## Saccharomyces cerevisiae RCO1 Transcriptional regulatory protein RCO1

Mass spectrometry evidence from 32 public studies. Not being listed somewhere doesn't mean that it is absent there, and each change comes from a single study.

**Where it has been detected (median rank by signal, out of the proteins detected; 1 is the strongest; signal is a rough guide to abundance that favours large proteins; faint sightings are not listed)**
* cultured cells | no. 2400 of 3900 (24 studies, middle half 2200 to 2600)

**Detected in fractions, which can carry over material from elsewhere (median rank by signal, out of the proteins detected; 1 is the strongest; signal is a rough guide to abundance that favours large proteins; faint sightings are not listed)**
* cultured cells, chromatin | no. 470 of 4300 (2 studies, 310 to 640)
* cultured cells, nucleus | no. 870 of 3400 (1 study)

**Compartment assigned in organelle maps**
* nucleus | yeast cells

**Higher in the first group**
* Saccharomyces cerevisiae chemostat cultures at dilution rate 0.2 per hour | nitrogen limitation (C/N 30) vs carbon limitation | 1.4-fold (n=2)
* Saccharomyces cerevisiae chemostat cultures at dilution rate 0.2 per hour | nitrogen limitation (C/N 50) vs carbon limitation | 1.5-fold (n=2)

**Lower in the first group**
* chromatin fraction of alpha-factor G1-arrested Saccharomyces cerevisiae cells | Zeocin vs untreated, in wild-type cells | 1.5-fold (n=3)

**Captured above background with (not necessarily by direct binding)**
* pull-downs with DNA baits from soluble protein extracts of telomerase-negative (tlc1) Saccharomyces cerevisiae cells at senescence | telomeric DNA bait vs control DNA bait pull-down | 17-fold (n=4)
* affinity purifications of Sgo1-6His-3Flag from Saccharomyces cerevisiae cells arrested in benomyl vs affinity purifications from Saccharomyces cerevisiae cells arrested in benomyl | Sgo1-6His-3Flag pull-down vs untagged control | quantified only in wild-type Sgo1 (n=3)

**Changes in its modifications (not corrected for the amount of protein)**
* S13 phosphorylation (Q04779): Saccharomyces cerevisiae BY4741 cells | starvation vs exponential growth | 3-fold lower (n=2)
* S15 phosphorylation (Q04779): Saccharomyces cerevisiae wild-type cells grown in synthetic dextrose complete medium | nitrogen starvation vs exponential growth, wild type | 2-fold lower (n=6)
* S18 phosphorylation (Q04779): Saccharomyces cerevisiae wild-type cells grown in synthetic dextrose complete medium | nitrogen starvation vs exponential growth, wild type | 2-fold lower (n=6)
* S40 phosphorylation (Q04779): Saccharomyces cerevisiae wild-type cells grown in synthetic dextrose complete medium | nitrogen starvation vs exponential growth, wild type | 2-fold lower (n=6)
* S68 phosphorylation (Q04779): Saccharomyces cerevisiae wild-type cells grown in synthetic dextrose complete medium | nitrogen starvation vs exponential growth, wild type | 3.2-fold lower (n=6)
* S683 phosphorylation (Q04779): Saccharomyces cerevisiae BY4741 cells | starvation vs exponential growth | 2-fold lower (n=2)